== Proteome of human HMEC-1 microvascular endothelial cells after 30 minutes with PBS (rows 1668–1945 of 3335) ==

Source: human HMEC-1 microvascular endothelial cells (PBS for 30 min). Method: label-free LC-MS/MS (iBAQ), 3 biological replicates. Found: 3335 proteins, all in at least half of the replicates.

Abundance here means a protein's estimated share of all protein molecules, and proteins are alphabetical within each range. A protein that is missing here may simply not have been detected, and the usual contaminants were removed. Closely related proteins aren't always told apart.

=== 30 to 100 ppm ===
Mth938 domain-containing protein (AAMDC); Angio-associated migratory cell protein (AAMP); Abl interactor 1 (ABI1); Apoptotic chromatin condensation inducer in the nucleus (ACIN1); Gamma-adducin (ADD3); ADP-dependent glucokinase (ADPGK); S-adenosylhomocysteine hydrolase-like protein 1 (AHCYL1); A-kinase anchor protein 12 (AKAP12); Aldehyde dehydrogenase family 16 member A1 (ALDH16A1); Aldehyde dehydrogenase 1A1 (ALDH1A1); AP-1 complex subunit sigma-1A (AP1S1).
AP-3 complex subunit mu-1 (AP3M1); DCC-interacting protein 13-alpha (APPL1); ADP-ribosylation factor GTPase-activating protein 1 (ARFGAP1); Rho GTPase-activating protein 17 (ARHGAP17); Rho GTPase-activating protein 18 (ARHGAP18); Rho guanine nucleotide exchange factor 1 (ARHGEF1); ADP-ribosylation factor-like protein 2 (ARL2); Histone chaperone ASF1A (ASF1A); V-type proton ATPase subunit d 1 (ATP6V0D1); Branched-chain-amino-acid aminotransferase, mitochondrial (BCAT2); B-cell lymphoma/leukemia 10 (BCL10).
Biogenesis of lysosome-related organelles complex 1 subunit 2 (BLOC1S2); Protein BUD31 homolog (BUD31); UPF0449 protein C19orf25 (C19orf25); Caveolae-associated protein 3 (CAVIN3); Cell division cycle and apoptosis regulator protein 1 (CCAR1); CD2-associated protein (CD2AP); CD2 antigen cytoplasmic tail-binding protein 2 (CD2BP2); Centrosomal protein of 170 kDa (CEP170); Cilia- and flagella-associated protein 20 (CFAP20); Craniofacial development protein 1 (CFDP1); Protein cholesin (CHLSN).
Charged multivesicular body protein 1a (CHMP1A); Charged multivesicular body protein 4a (CHMP4A); CAP-Gly domain-containing linker protein 1 (CLIP1); COMM domain-containing protein 9 (COMMD9); Coronin-7 (CORO7); Cleavage and polyadenylation specificity factor subunit 7 (CPSF7); Tyrosine-protein kinase CSK (CSK); Cleavage stimulation factor subunit 2 (CSTF2); Cullin-4B (CUL4B); Cytochrome c1, heme protein, mitochondrial (CYC1); Cysteine and histidine-rich protein 1 (CYHR1).
Dolichyl-diphosphooligosaccharide--protein glycosyltransferase subunit DAD1 (DAD1); Small ribosomal subunit protein mS29 (DAP3); Deoxycytidine kinase (DCK); Dynactin subunit 4 (DCTN4); DDRGK domain-containing protein 1 (DDRGK1); ATP-dependent RNA helicase DDX42 (DDX42); Deoxyribose-phosphate aldolase (DERA); Derlin-1 (DERL1); Dehydrogenase/reductase SDR family member 7 (DHRS7); DnaJ homolog subfamily B member 6 (DNAJB6); DnaJ homolog subfamily C member 5 (DNAJC5).
Aspartyl aminopeptidase (DNPEP); Developmentally-regulated GTP-binding protein 1 (DRG1); Proteasome adapter and scaffold protein ECM29 (ECPAS); Endoplasmic reticulum membrane protein complex subunit 7 (EMC7); Ribosomal RNA small subunit methyltransferase NEP1 (EMG1); Enolase-phosphatase E1 (ENOPH1); Ephrin type-A receptor 2 (EPHA2); Endoplasmic reticulum-Golgi intermediate compartment protein 1 (ERGIC1); Endoplasmic reticulum-Golgi intermediate compartment protein 3 (ERGIC3); Exosome complex component RRP42 (EXOSC7); FAS-associated factor 1 (FAF1).
Protein FAM162A (FAM162A); Protein FAM3C (FAM3C); Peptidyl-prolyl cis-trans isomerase FKBP11 (FKBP11); Peptidyl-prolyl cis-trans isomerase FKBP9 (FKBP9); Protein farnesyltransferase/geranylgeranyltransferase type-1 subunit alpha (FNTA); H/ACA ribonucleoprotein complex subunit 1 (GAR1); Golgi-specific brefeldin A-resistance guanine nucleotide exchange factor 1 (GBF1); Guanylate-binding protein 1 (GBP1); Glucose-induced degradation protein 8 homolog (GID8); DNA replication complex GINS protein SLD5 (GINS4); Beta-galactosidase (GLB1).
Glutamine synthetase (GLUL); Guanine nucleotide-binding protein-like 1 (GNL1); G-patch domain and KOW motifs-containing protein (GPKOW); G-rich sequence factor 1 (GRSF1); Glutamate-rich WD repeat-containing protein 1 (GRWD1); General transcription factor IIF subunit 1 (GTF2F1); Histone H1.0 (H1-0); Histone H2A type 1-A (H2AC1/H2AX); HBS1-like protein (HBS1L); Holocytochrome c-type synthase (HCCS); Probable E3 ubiquitin-protein ligase HERC4 (HERC4).
Huntingtin-interacting protein K (HYPK); Isoamyl acetate-hydrolyzing esterase 1 homolog (IAH1); Insulin-degrading enzyme (IDE); Isocitrate dehydrogenase [NAD] subunit gamma, mitochondrial (IDH3G); Immunoglobulin-binding protein 1 (IGBP1); Integrin-linked kinase-associated serine/threonine phosphatase 2C (ILKAP); 2-hydroxyacyl-CoA lyase 2 (ILVBL); MICOS complex subunit MIC60 (IMMT); Inverted formin-2 (INF2); Integrin alpha-V (ITGAV); Isovaleryl-CoA dehydrogenase, mitochondrial (IVD).
KIF-binding protein (KIFBP); Importin subunit alpha-7 (KPNA6); Endoribonuclease LACTB2 (LACTB2); Laminin subunit gamma-1 (LAMC1); La-related protein 1 (LARP1); Delta(14)-sterol reductase LBR (LBR); Mitochondrial proton/calcium exchanger protein (LETM1); Legumain (LGMN); LIM domain only protein 7 (LMO7); Leucine-rich repeat-containing protein 40 (LRRC40); Protein LSM14 homolog A (LSM14A).
Protein LSM14 homolog B (LSM14B); U6 snRNA-associated Sm-like protein LSm6 (LSM6); U6 snRNA-associated Sm-like protein LSm7 (LSM7); Putative RNA-binding protein Luc7-like 1 (LUC7L); Luc7-like protein 3 (LUC7L3); Leucine zipper protein 1 (LUZP1); Protein LZIC (LZIC); ADP-ribose glycohydrolase MACROD1 (MACROD1); Melanoma-associated antigen D2 (MAGED2); Dolichyl-diphosphooligosaccharide--protein glycosyltransferase subunit MAGT1 (MAGT1); Dual specificity mitogen-activated protein kinase kinase 3 (MAP2K3).
Mitogen-activated protein kinase kinase kinase kinase 4 (MAP4K4); Mitogen-activated protein kinase 14 (MAPK14); MTOR-associated protein MEAK7 (MEAK7); Mediator of RNA polymerase II transcription subunit 29 (MED29); Methionine aminopeptidase 1 (METAP1); Microsomal glutathione S-transferase 1 (MGST1); Helicase MOV-10 (MOV10); 3-mercaptopyruvate sulfurtransferase (MPST); Large ribosomal subunit protein mL49 (MRPL49); Small ribosomal subunit protein uS12m (MRPS12); Small ribosomal subunit protein mS40 (MRPS18B).
Small ribosomal subunit protein mS22 (MRPS22); Small ribosomal subunit protein mS34 (MRPS34); Small ribosomal subunit protein bS6m (MRPS6); Small ribosomal subunit protein uS7m (MRPS7); DNA mismatch repair protein Msh6 (MSH6); Exosome RNA helicase MTR4 (MTREX); Myeloid-associated differentiation marker (MYADM); Mitotic-spindle organizing protein 1 (MZT1); Gamma-soluble NSF attachment protein (NAPG); Condensin complex subunit 3 (NCAPG); Nuclear cap-binding protein subunit 2 (NCBP2).
Nck-associated protein 1 (NCKAP1); NADH dehydrogenase [ubiquinone] 1 alpha subcomplex assembly factor 2 (NDUFAF2); NADH dehydrogenase [ubiquinone] iron-sulfur protein 3, mitochondrial (NDUFS3); Protein NipSnap homolog 1 (NIPSNAP1); BOS complex subunit NOMO2 (NOMO2/NOMO1/NOMO3); 28S rRNA (cytosine(4447)-C(5))-methyltransferase (NOP2); Nitric oxide synthase-interacting protein (NOSIP); Neuroplastin (NPTN); Nuclear receptor 2C2-associated protein (NR2C2AP); Nardilysin (NRDC); Sterol-4-alpha-carboxylate 3-dehydrogenase, decarboxylating (NSDHL).
Cytosolic Fe-S cluster assembly factor NUBP1 (NUBP1); Oxidized purine nucleoside triphosphate hydrolase (NUDT1); Protein numb homolog (NUMB); Nuclear pore complex protein Nup133 (NUP133); Nuclear pore complex protein Nup155 (NUP155); Nucleoporin p54 (NUP54); Protein O-GlcNAcase (OGA); Oxysterol-binding protein 1 (OSBP); Bifunctional 3'-phosphoadenosine 5'-phosphosulfate synthase 1 (PAPSS1); Poly [ADP-ribose] polymerase 1 (PARP1); Choline-phosphate cytidylyltransferase A (PCYT1A).
Phosducin-like protein 3 (PDCL3); 2',5'-phosphodiesterase 12 (PDE12); Glycerol-3-phosphate phosphatase (PGP); Phospholipase A-2-activating protein (PLAA); Protein PML (PML); Pyridoxine-5'-phosphate oxidase (PNPO); DNA polymerase delta catalytic subunit (POLD1); DNA polymerase epsilon subunit 4 (POLE4); DNA-directed RNA polymerases I and III subunit RPAC1 (POLR1C); DNA-directed RNA polymerases I, II, and III subunit RPABC1 (POLR2E); DNA-directed RNA polymerase II subunit RPB11-a (POLR2J/POLR2J3/POLR2J2).
Amidophosphoribosyltransferase (PPAT); Liprin-beta-1 (PPFIBP1); Protein phosphatase 1A (PPM1A); Protein phosphatase 1F (PPM1F); Serine/threonine-protein phosphatase 4 regulatory subunit 2 (PPP4R2); Serine/threonine-protein phosphatase 6 catalytic subunit (PPP6C); Lysosomal Pro-X carboxypeptidase (PRCP); 5'-AMP-activated protein kinase catalytic subunit alpha-1 (PRKAA1); Phosphoribosyl pyrophosphate synthase-associated protein 1 (PRPSAP1); Prosaposin (PSAP); PC4 and SFRS1-interacting protein (PSIP1).
Inactive tyrosine-protein kinase 7 (PTK7); Tyrosine-protein phosphatase non-receptor type 11 (PTPN11); Transcriptional regulator protein Pur-beta (PURB); Partner of Y14 and mago (PYM1); Queuine tRNA-ribosyltransferase catalytic subunit 1 (QTRT1); Rab11 family-interacting protein 5 (RAB11FIP5); Ras-related protein Rab-31 (RAB31); Ras-related protein Rab-3D (RAB3D); Guanine nucleotide exchange factor MSS4 (RABIF); mRNA export factor RAE1 (RAE1); Ankycorbin (RAI14).
RNA-binding protein Raly (RALY); Ras-related protein Rap-2c (RAP2C/RAP2A); RNA-binding protein 12 (RBM12); RNA-binding motif, single-stranded-interacting protein 1 (RBMS1/RBMS3); RNA-binding motif, single-stranded-interacting protein 2 (RBMS2); Replication factor C subunit 4 (RFC4); Raftlin (RFTN1); Chaperone Ric-8A (RIC8A); Ribonuclease H2 subunit C (RNASEH2C); Protein XRP2 (RP2); Ribonuclease P protein subunit p30 (RPP30).
Ribosomal protein S6 kinase alpha-1 (RPS6KA1); Ras-related GTP-binding protein A (RRAGA); Histone deacetylase complex subunit SAP18 (SAP18); Spliceosome associated factor 3, U4/U6 recycling protein (SART3); Protein SCO1 homolog, mitochondrial (SCO1); Stromal cell-derived factor 2-like protein 1 (SDF2L1); 45 kDa calcium-binding protein (SDF4); Septin-10 (SEPTIN10); Serpin B8 (SERPINB8); Splicing factor 3B subunit 4 (SF3B4); Endophilin-B2 (SH3GLB2).
Sedoheptulokinase (SHPK); Sigma non-opioid intracellular receptor 1 (SIGMAR1); Equilibrative nucleoside transporter 1 (SLC29A1); Solute carrier family 2, facilitated glucose transporter member 1 (SLC2A1); Mothers against decapentaplegic homolog 3 (SMAD3); Smoothelin (SMTN); Synaptosomal-associated protein 29 (SNAP29); Gamma-synuclein (SNCG); U2 small nuclear ribonucleoprotein B'' (SNRPB2); Beta-2-syntrophin (SNTB2); Sorting nexin-5 (SNX5).
Sorting nexin-9 (SNX9); Sorbitol dehydrogenase (SORD); Nuclear autoantigen Sp-100 (SP100); C-Jun-amino-terminal kinase-interacting protein 4 (SPAG9); Serine palmitoyltransferase 2 (SPTLC2); Sulfide:quinone oxidoreductase, mitochondrial (SQOR); Signal recognition particle receptor subunit alpha (SRPRA); Serine/arginine repetitive matrix protein 2 (SRRM2); Serine/threonine-protein kinase 4 (STK4); Striatin (STRN); Striatin-3 (STRN3).
Dolichyl-diphosphooligosaccharide--protein glycosyltransferase subunit STT3B (STT3B); Syntaxin-5 (STX5); Translational activator of cytochrome c oxidase 1 (TACO1); TATA-binding protein-associated factor 2N (TAF15); Tapasin (TAPBP); F-box-like/WD repeat-containing protein TBL1XR1 (TBL1XR1/TBL1X); Testin (TES); THO complex subunit 3 (THOC3); Mitochondrial import inner membrane translocase subunit TIM50 (TIMM50); Transmembrane 9 superfamily member 4 (TM9SF4); Tumor necrosis factor alpha-induced protein 8 (TNFAIP8).
Toll-interacting protein (TOLLIP); Tripeptidyl-peptidase 2 (TPP2); tRNA methyltransferase 10 homolog C (TRMT10C); Uveal autoantigen with coiled-coil domains and ankyrin repeats (UACA); Ubiquitin-associated protein 2 (UBAP2); Ubiquitin-conjugating enzyme E2 E3 (UBE2E3/UBE2E2/UBE2E1); Ubiquitin-conjugating enzyme E2 G2 (UBE2G2); Ubiquitin-conjugating enzyme E2 R2 (UBE2R2); Ubiquitin-conjugating enzyme E2 S (UBE2S); Ubiquitin-conjugating enzyme E2 variant 2 (UBE2V2); Ubiquitin-like protein 4A (UBL4A).
Ubiquilin-4 (UBQLN4); Nucleolar transcription factor 1 (UBTF); UBX domain-containing protein 7 (UBXN7); Uridine-cytidine kinase 2 (UCK2); Protein unc-45 homolog A (UNC45A); Vacuolar ATPase assembly protein VMA22 (VMA22); Vacuolar protein sorting-associated protein 28 homolog (VPS28); Serine/threonine-protein kinase VRK1 (VRK1); WD repeat-containing protein 18 (WDR18); 5'-3' exoribonuclease 2 (XRN2); Protein YIF1B (YIF1B).
YTH domain-containing family protein 2 (YTHDF2); Zinc finger CCCH-type antiviral protein 1 (ZC3HAV1); Centromere/kinetochore protein zw10 homolog (ZW10).